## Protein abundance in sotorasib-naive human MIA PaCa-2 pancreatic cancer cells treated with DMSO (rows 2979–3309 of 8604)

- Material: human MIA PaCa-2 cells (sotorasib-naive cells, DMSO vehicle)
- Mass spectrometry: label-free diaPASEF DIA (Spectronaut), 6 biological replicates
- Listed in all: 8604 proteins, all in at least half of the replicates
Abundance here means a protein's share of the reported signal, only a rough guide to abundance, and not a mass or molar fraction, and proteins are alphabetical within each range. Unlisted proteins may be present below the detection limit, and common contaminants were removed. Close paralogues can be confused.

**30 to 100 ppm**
- AGFG1
- AK5
- ANAPC1
- ANAPC5
- ANKRD17
- AP3S1
- APLP2
- ARPC1A
- CCZ1B/CCZ1
- CDCA7
- CLDN3
- CLDND1
- CPSF4
- CREB1
- CTH
- DAGLB
- DDX20
- DIDO1
- DOCK7
- DUS3L
- EMC3
- EMC8
- FMC1
- GCAT
- GNPAT
- GTF2F1
- GTF2F2
- HARS2
- HLA-E
- HPCAL1
- ID1
- INTS6
- IPO11
- LMAN2L
- MAP1S
- MCM3AP
- MED12
- MFF
- MGAT1
- NDUFA8
- NDUFB6
- NIPBL
- PHLDB2
- PIK3C2A
- PPP5C
- PPP6R3
- PRCP
- PTPN23
- RAB5B
- RABL3
- RALA
- RBFOX2
- RNASEH2A
- RPIA
- RPP14
- RPP38
- RRP8
- RTCA
- SMAP
- SMC6
- SRR
- STOM
- STRN
- TELO2
- TIMM29
- TKFC
- TNKS1BP1
- TP53RK
- TSEN34
- TSPAN8
- UCHL3
- USP24
- VAMP3
- VAMP7
- VMP1
- VPS26B
- WASL
- WBP2
- WDR6
- ZNF207
- ZNF598

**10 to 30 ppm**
- ABCB8
- ABCC1
- ACSS1
- AFDN
- AGO2
- AGR2
- AKAP17A
- AKAP8
- APPL1
- ARHGAP17
- ARL3
- ARL6IP4
- ARL8A
- ASH2L
- ASS1
- ATP5IF1
- ATR
- BABAM1
- BAIAP2
- BAZ2A
- BCAR3
- BET1
- BID
- BLMH
- BNIP1
- BPTF
- BRCC3
- BROX
- C9orf78
- CAMSAP1
- CANT1
- CD99
- CDC34
- CDC40
- CDC42SE2
- CDK9
- CEP170
- CETN2
- CIAO2A
- CLCC1
- CNOT10
- COIL
- CSNK1G3
- CTNNB1
- CTSC
- CYB5A
- CYB5R1
- DBR1
- DBT
- DCAF8
- DCTD
- DCTN4
- DHRS7B
- DNAAF10
- DNLZ
- DNPEP
- DNTTIP1
- DPH1
- DST
- DTD1
- DYNC2I1
- EIF4E2
- ELP5
- ENY2
- EP400
- EPHX2
- EPN1
- EPS15
- ERC1
- ERG28
- FAM193A
- FBXL18
- FBXO22
- FKBP2
- FTL
- FTO
- GATAD2B
- GEMIN7
- GIGYF2
- GK
- GLA
- GLYR1
- GNB1L
- GOLGA5
- GPATCH4
- GSR
- GSTM1
- GTF2B
- GTPBP1
- H6PD
- ICMT
- ILDR1
- IMPA1
- JAGN1
- KAT7
- KEAP1
- KIFC1
- KIRREL1
- KLC1
- LAMTOR3
- LAPTM4B
- LEO1
- LIG1
- LTV1
- MACROD1
- MECR
- MED16
- MED27
- MESD
- MFSD10
- MMGT1
- MORC3
- MORF4L2
- MRPL30
- MRPL48
- MRPS18A
- MSH3
- MSTO1
- MT-CYB
- MTARC2
- MYO18B
- NBAS
- NDUFS6
- NECTIN2
- NEK9
- NENF
- NMD3
- NSUN4
- NT5C3A
- NT5DC3
- NUBPL
- NUP58
- OGDHL
- OGFOD1
- OGFR
- OIP5
- ORC3
- P3H3
- PACS1
- PANK4
- PAPSS1
- PARD3
- PARL
- PARVA
- PBRM1
- PCYT2
- PEF1
- PEX16
- PFDN5
- PFDN6
- PHPT1
- PLA2G15
- PLBD1
- PLP1
- PLPP2
- PLXNB2
- POFUT2
- POLE4
- POLRMT
- PPIL3
- PPP2R5E
- PRCC
- PRKAA1
- PRORP
- PTPN12
- PUDP
- PURA
- PXMP2
- PYCR3
- RAB23
- RAB32
- RAB4A
- RAF1
- RELL1
- REXO2
- RHOT1
- RIDA
- RIN1
- RNASEH2C
- RNF2
- ROCK1
- RPE
- RPP25L
- RPP40
- RPRD1A
- RPS19BP1
- RRAGB
- SCAF8
- SDHAF3
- SDHC
- SEC22A
- SEC24A
- SEC24B
- SETD3
- SLC35B1
- SLC38A1
- SLC39A14
- SLC4A1AP
- SLC52A2
- SMAD2
- SMAGP
- SMARCC1
- SMC5
- SNAP29
- SNX9
- SOX9
- SPG7
- SRPK2
- SRXN1
- STRIP1
- STX5
- SUMF2
- SYNJ2BP
- TAB1
- TAF9
- TBCC
- THNSL1
- TIMP1
- TMBIM1
- TMED1
- TMTC3
- TNFRSF1A
- TPD52
- TRAPPC2L
- TRAPPC6B
- TRMT1L
- TRMT2A
- TRNT1
- TSG101
- UBA3
- UBA5
- UBE2D4
- UBE3A
- UFC1
- UGT1A10
- URI1
- VAC14
- VPS11
- VPS33A
- VPS53
- XPNPEP3
- XPO6
- XRCC4
- YIPF5
- YTHDC2
- ZC3H4
- ZFYVE16
- ZFYVE19
- ZMYM3
- ZNF280C